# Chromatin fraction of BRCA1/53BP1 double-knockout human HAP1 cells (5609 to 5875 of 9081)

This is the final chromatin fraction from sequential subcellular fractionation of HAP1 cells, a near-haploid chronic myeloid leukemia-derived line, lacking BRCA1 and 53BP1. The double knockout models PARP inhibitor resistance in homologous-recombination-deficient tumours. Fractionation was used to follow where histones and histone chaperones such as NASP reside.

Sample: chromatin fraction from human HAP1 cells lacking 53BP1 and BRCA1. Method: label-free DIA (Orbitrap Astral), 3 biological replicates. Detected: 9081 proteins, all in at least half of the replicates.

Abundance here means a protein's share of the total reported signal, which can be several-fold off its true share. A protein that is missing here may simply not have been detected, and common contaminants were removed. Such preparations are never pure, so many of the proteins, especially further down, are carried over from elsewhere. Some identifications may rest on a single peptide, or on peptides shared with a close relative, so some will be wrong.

5609. TIMM8A [O60220] [6.1 ppm]
5610. TAPT1 [Q6NXT6] [6.1 ppm]
5611. PRXL2B [Q8TBF2] [6.1 ppm]
5612. POLR3E [Q9NVU0] [6.1 ppm]
5613. ATP13A2 [Q9NQ11] [6.1 ppm]
5614. MARK3 [P27448] [6.1 ppm]
5615. MAP4K5 [Q9Y4K4] [6.1 ppm]
5616. ARFGEF3 [Q5TH69] [6.1 ppm]
5617. RNF185 [Q96GF1] [6.1 ppm]
5618. ZDHHC9 [Q9Y397] [6.1 ppm]
5619. CDC42SE2 [Q9NRR3] [6 ppm]
5620. FAM114A2 [Q9NRY5] [6 ppm]
5621. ILRUN [Q9H6K1] [6 ppm]
5622. ATAD5 [Q96QE3] [6 ppm]
5623. GTF2A2 [P52657] [6 ppm]
5624. ANKHD1 [Q8IWZ3] [6 ppm]
5625. PRDM10 [Q9NQV6] [6 ppm]
5626. PMS2 [P54278] [6 ppm]
5627. JMJD1C [Q15652] [6 ppm]
5628. ISCU [Q9H1K1] [6 ppm]
5629. HECTD3 [Q5T447] [6 ppm]
5630. SPATA20 [Q8TB22] [6 ppm]
5631. DROSHA [Q9NRR4] [6 ppm]
5632. DOCK6 [Q96HP0] [6 ppm]
5633. SYNJ1 [O43426] [6 ppm]
5634. EMB [Q6PCB8] [6 ppm]
5635. KBTBD8 [Q8NFY9] [6 ppm]
5636. NLGN2/NLGN1 [Q8NFZ4] [6 ppm]
5637. MICALL1 [Q8N3F8] [6 ppm]
5638. SZRD1 [Q7Z422] [6 ppm]
5639. EIPR1 [Q53HC9] [6 ppm]
5640. NETO2 [Q8NC67] [6 ppm]
5641. FOXP1 [Q9H334] [6 ppm]
5642. UVRAG [Q9P2Y5] [6 ppm]
5643. RABEPK [Q7Z6M1] [5.9 ppm]
5644. CCNH [P51946] [5.9 ppm]
5645. E2F4 [Q16254] [5.9 ppm]
5646. TRIM32 [Q13049] [5.9 ppm]
5647. PIGA [P37287] [5.9 ppm]
5648. TCEANC2 [Q96MN5] [5.9 ppm]
5649. TRAPPC13 [A5PLN9] [5.9 ppm]
5650. BRAP [Q7Z569] [5.9 ppm]
5651. COX6A1 [P12074] [5.9 ppm]
5652. MAP4K3 [Q8IVH8] [5.9 ppm]
5653. C15orf39 [Q6ZRI6] [5.9 ppm]
5654. SIRPA [P78324] [5.9 ppm]
5655. NID1 [P14543] [5.9 ppm]
5656. TIMM8B [Q9Y5J9] [5.9 ppm]
5657. RETREG2 [Q8NC44] [5.9 ppm]
5658. KIF15 [Q9NS87] [5.9 ppm]
5659. DGKA [P23743] [5.9 ppm]
5660. AVEN [Q9NQS1] [5.9 ppm]
5661. RAVER2 [Q9HCJ3] [5.9 ppm]
5662. L3MBTL3 [Q96JM7] [5.9 ppm]
5663. GFER [P55789] [5.9 ppm]
5664. SRI [P30626] [5.9 ppm]
5665. RLIM [Q9NVW2] [5.9 ppm]
5666. FCF1 [Q9Y324] [5.9 ppm]
5667. TRUB2 [O95900] [5.9 ppm]
5668. ABCD4 [O14678] [5.9 ppm]
5669. AP3M2 [P53677] [5.9 ppm]
5670. CCDC88A [Q3V6T2] [5.8 ppm]
5671. CENPS [Q8N2Z9] [5.8 ppm]
5672. NADK [O95544] [5.8 ppm]
5673. ATP11B [Q9Y2G3] [5.8 ppm]
5674. FITM2 [Q8N6M3] [5.8 ppm]
5675. PDIK1L/STK35 [Q8N165] [5.8 ppm]
5676. SCAPER [Q9BY12] [5.8 ppm]
5677. PHKG2 [P15735] [5.8 ppm]
5678. PLCH1 [Q4KWH8] [5.8 ppm]
5679. CSNK1G1 [Q9HCP0] [5.8 ppm]
5680. UBAP1 [Q9NZ09] [5.8 ppm]
5681. IVNS1ABP [Q9Y6Y0] [5.8 ppm]
5682. ZCCHC3 [Q9NUD5] [5.8 ppm]
5683. ACAD11 [Q709F0] [5.8 ppm]
5684. CPNE1 [Q99829] [5.8 ppm]
5685. EBAG9 [O00559] [5.8 ppm]
5686. SMIM26 [A0A096LP01] [5.8 ppm]
5687. PDPK1 [O15530] [5.8 ppm]
5688. IL17RA [Q96F46] [5.8 ppm]
5689. GRAMD1A [Q96CP6] [5.8 ppm]
5690. VPS50 [Q96JG6] [5.8 ppm]
5691. YRDC [Q86U90] [5.8 ppm]
5692. USP37 [Q86T82] [5.8 ppm]
5693. MOXD1 [Q6UVY6] [5.8 ppm]
5694. ABCA2 [Q9BZC7] [5.8 ppm]
5695. MMAA [Q8IVH4] [5.8 ppm]
5696. TPGS1 [Q6ZTW0] [5.8 ppm]
5697. LPCAT2 [Q7L5N7] [5.8 ppm]
5698. RNF5 [Q99942] [5.8 ppm]
5699. ZNF579 [Q8NAF0] [5.8 ppm]
5700. DCP1B [Q8IZD4] [5.8 ppm]
5701. EYA3 [Q99504] [5.7 ppm]
5702. ALG11 [Q2TAA5] [5.7 ppm]
5703. PIK3C2B [O00750] [5.7 ppm]
5704. TRIM21 [P19474] [5.7 ppm]
5705. LTN1 [O94822] [5.7 ppm]
5706. PRR3 [P79522] [5.7 ppm]
5707. NDUFAF6 [Q330K2] [5.7 ppm]
5708. C1orf43 [Q9BWL3] [5.7 ppm]
5709. TMEM201 [Q5SNT2] [5.7 ppm]
5710. PCYT2 [Q99447] [5.7 ppm]
5711. USP28 [Q96RU2] [5.7 ppm]
5712. MCFD2 [Q8NI22] [5.7 ppm]
5713. ZNHIT1 [O43257] [5.7 ppm]
5714. EXOC6B [Q9Y2D4] [5.7 ppm]
5715. BLOC1S3 [Q6QNY0] [5.7 ppm]
5716. RNF220 [Q5VTB9] [5.7 ppm]
5717. RAB43 [Q86YS6] [5.7 ppm]
5718. PIP5K1A/PIPSL [Q99755] [5.7 ppm]
5719. FBXO30 [Q8TB52] [5.7 ppm]
5720. LPP [Q93052] [5.7 ppm]
5721. ARFGEF1/ARFGEF2 [Q9Y6D6] [5.7 ppm]
5722. ARMC6 [Q6NXE6] [5.7 ppm]
5723. OBSL1 [O75147] [5.7 ppm]
5724. YBEY [P58557] [5.7 ppm]
5725. PXN [P49023] [5.7 ppm]
5726. B3GNT2 [Q9NY97] [5.7 ppm]
5727. TMEM167B [Q9NRX6] [5.7 ppm]
5728. IFI30 [P13284] [5.7 ppm]
5729. TP53BP1 [Q12888] [5.7 ppm]
5730. CHMP7 [Q8WUX9] [5.7 ppm]
5731. DENND10/DENND10P1 [Q8TCE6] [5.7 ppm]
5732. ZSCAN25 [Q6NSZ9] [5.7 ppm]
5733. FTSJ3 [Q8IY81] [5.7 ppm]
5734. C2orf72 [A6NCS6] [5.7 ppm]
5735. FPGS [Q05932] [5.7 ppm]
5736. SLC1A1 [P43005] [5.7 ppm]
5737. ASXL2 [Q76L83] [5.7 ppm]
5738. ARIH2 [O95376] [5.7 ppm]
5739. DENND6A [Q8IWF6] [5.7 ppm]
5740. TGFBR1 [P36897] [5.7 ppm]
5741. MRTFB/MRTFA [Q9ULH7] [5.7 ppm]
5742. LENG1 [Q96BZ8] [5.6 ppm]
5743. HRAS [P01112] [5.6 ppm]
5744. BTAF1 [O14981] [5.6 ppm]
5745. NME6 [O75414] [5.6 ppm]
5746. FYCO1 [Q9BQS8] [5.6 ppm]
5747. CFAP97 [Q9P2B7] [5.6 ppm]
5748. CLU [P10909] [5.6 ppm]
5749. CD36 [P16671] [5.6 ppm]
5750. RNF130 [Q86XS8] [5.6 ppm]
5751. SMG9 [Q9H0W8] [5.6 ppm]
5752. LIAT1 [Q6ZQX7] [5.6 ppm]
5753. CRELD1 [Q96HD1] [5.6 ppm]
5754. DAB2 [P98082] [5.6 ppm]
5755. ZNHIT6 [Q9NWK9] [5.6 ppm]
5756. ZBTB44 [Q8NCP5] [5.6 ppm]
5757. BCKDHB [P21953] [5.6 ppm]
5758. CEBPB [P17676] [5.6 ppm]
5759. SEC22A [Q96IW7] [5.6 ppm]
5760. ZNF618 [Q5T7W0] [5.6 ppm]
5761. VPS36 [Q86VN1] [5.6 ppm]
5762. CMTM6 [Q9NX76] [5.6 ppm]
5763. LIN54 [Q6MZP7] [5.6 ppm]
5764. RIPK2 [O43353] [5.6 ppm]
5765. MEGF9 [Q9H1U4] [5.6 ppm]
5766. IGF1R [P08069] [5.6 ppm]
5767. MAP3K7 [O43318] [5.6 ppm]
5768. ATG2B [Q96BY7] [5.6 ppm]
5769. GEN1 [Q17RS7] [5.6 ppm]
5770. KCTD12 [Q96CX2] [5.6 ppm]
5771. SIX5 [Q8N196] [5.6 ppm]
5772. SLC29A3 [Q9BZD2] [5.6 ppm]
5773. FBXO3 [Q9UK99] [5.6 ppm]
5774. KAT8 [Q9H7Z6] [5.6 ppm]
5775. ADO [Q96SZ5] [5.6 ppm]
5776. PEX6 [Q13608] [5.6 ppm]
5777. PXMP4 [Q9Y6I8] [5.5 ppm]
5778. TSPAN14 [Q8NG11] [5.5 ppm]
5779. MAPK9 [P45984] [5.5 ppm]
5780. PAXX [Q9BUH6] [5.5 ppm]
5781. PITPNM1 [O00562] [5.5 ppm]
5782. PGGT1B [P53609] [5.5 ppm]
5783. PLEKHA3 [Q9HB20] [5.5 ppm]
5784. PARD6G [Q9BYG4] [5.5 ppm]
5785. CD59 [P13987] [5.5 ppm]
5786. PXYLP1 [Q8TE99] [5.5 ppm]
5787. MED13 [Q9UHV7] [5.5 ppm]
5788. PIGW [Q7Z7B1] [5.5 ppm]
5789. NUDT4 [Q9NZJ9] [5.5 ppm]
5790. GPAT4 [Q86UL3] [5.5 ppm]
5791. TMEM106B [Q9NUM4] [5.5 ppm]
5792. TRIM2 [Q9C040] [5.5 ppm]
5793. SLC25A28 [Q96A46] [5.5 ppm]
5794. MGMT [P16455] [5.5 ppm]
5795. SDR39U1 [Q9NRG7] [5.5 ppm]
5796. VPS33B [Q9H267] [5.5 ppm]
5797. ASS1 [P00966] [5.5 ppm]
5798. MYO5B [Q9ULV0] [5.5 ppm]
5799. SETX [Q7Z333] [5.5 ppm]
5800. NGRN [Q9NPE2] [5.5 ppm]
5801. BLOC1S4 [Q9NUP1] [5.5 ppm]
5802. PCGF5 [Q86SE9] [5.5 ppm]
5803. RELCH [Q9P260] [5.5 ppm]
5804. FLYWCH2 [Q96CP2] [5.5 ppm]
5805. REEP1 [Q9H902] [5.4 ppm]
5806. NUDT15 [Q9NV35] [5.4 ppm]
5807. MLST8 [Q9BVC4] [5.4 ppm]
5808. PRKAR1B [P31321] [5.4 ppm]
5809. TMEM222 [Q9H0R3] [5.4 ppm]
5810. PUDP [Q08623] [5.4 ppm]
5811. THSD7A [Q9UPZ6] [5.4 ppm]
5812. DDA1 [Q9BW61] [5.4 ppm]
5813. AKT2 [P31751] [5.4 ppm]
5814. FHOD3 [Q2V2M9] [5.4 ppm]
5815. NAGA [P17050] [5.4 ppm]
5816. ZEB2 [O60315] [5.4 ppm]
5817. ID1 [P41134] [5.4 ppm]
5818. ABR [Q12979] [5.4 ppm]
5819. MBTD1 [Q05BQ5] [5.4 ppm]
5820. POLB [P06746] [5.4 ppm]
5821. ETAA1 [Q9NY74] [5.4 ppm]
5822. VAV2 [P52735] [5.4 ppm]
5823. MAP2K6 [P52564] [5.4 ppm]
5824. BRPF1 [P55201] [5.4 ppm]
5825. H2BC11 [P06899] [5.4 ppm]
5826. KLHL7 [Q8IXQ5] [5.4 ppm]
5827. YIPF2 [Q9BWQ6] [5.4 ppm]
5828. NDRG1 [Q92597] [5.4 ppm]
5829. CTDSPL/CTDSP1 [O15194] [5.4 ppm]
5830. POLR3G [O15318] [5.4 ppm]
5831. MT-CYB [P00156] [5.4 ppm]
5832. COP1 [Q8NHY2] [5.4 ppm]
5833. RERE [Q9P2R6] [5.4 ppm]
5834. POLR2M [P0CAP2] [5.4 ppm]
5835. SLC39A3 [Q9BRY0] [5.4 ppm]
5836. RFX3 [P48380] [5.4 ppm]
5837. PRELID1 [Q9Y255] [5.4 ppm]
5838. ARHGAP21 [Q5T5U3] [5.4 ppm]
5839. TNK2 [Q07912] [5.3 ppm]
5840. CLASRP [Q8N2M8] [5.3 ppm]
5841. SLC2A5 [P22732] [5.3 ppm]
5842. CHIC2 [Q9UKJ5] [5.3 ppm]
5843. SAMD4B [Q5PRF9] [5.3 ppm]
5844. TMEM243 [Q9BU79] [5.3 ppm]
5845. UBE2G1 [P62253] [5.3 ppm]
5846. AFG2B [Q9BVQ7] [5.3 ppm]
5847. PRR14L [Q5THK1] [5.3 ppm]
5848. NR2C2AP [Q86WQ0] [5.3 ppm]
5849. TRMT10A [Q8TBZ6] [5.3 ppm]
5850. DPYSL4 [O14531] [5.3 ppm]
5851. HACL1 [Q9UJ83] [5.3 ppm]
5852. C1GALT1 [Q9NS00] [5.3 ppm]
5853. NCS1 [P62166] [5.3 ppm]
5854. KLC3 [Q6P597] [5.3 ppm]
5855. VPS41 [P49754] [5.3 ppm]
5856. NSUN3 [Q9H649] [5.3 ppm]
5857. ASB3 [Q9Y575] [5.3 ppm]
5858. TTC28 [Q96AY4] [5.3 ppm]
5859. MAP1A [P78559] [5.3 ppm]
5860. NFRKB [Q6P4R8] [5.3 ppm]
5861. STAT5B [P51692] [5.3 ppm]
5862. ARID3B [Q8IVW6] [5.3 ppm]
5863. PRPF40B [Q6NWY9] [5.3 ppm]
5864. STIL [Q15468] [5.3 ppm]
5865. RAB27B [O00194] [5.3 ppm]
5866. BSDC1 [Q9NW68] [5.3 ppm]
5867. JUNB/JUND/JUN [P17275] [5.3 ppm]
5868. GGCX [P38435] [5.3 ppm]
5869. P3H4 [Q92791] [5.3 ppm]
5870. N4BP1 [O75113] [5.2 ppm]
5871. TRPC4AP [Q8TEL6] [5.2 ppm]
5872. SAP30L [Q9HAJ7] [5.2 ppm]
5873. XRCC4 [Q13426] [5.2 ppm]
5874. FOXJ3 [Q9UPW0] [5.2 ppm]
5875. PRKAB2 [O43741] [5.2 ppm]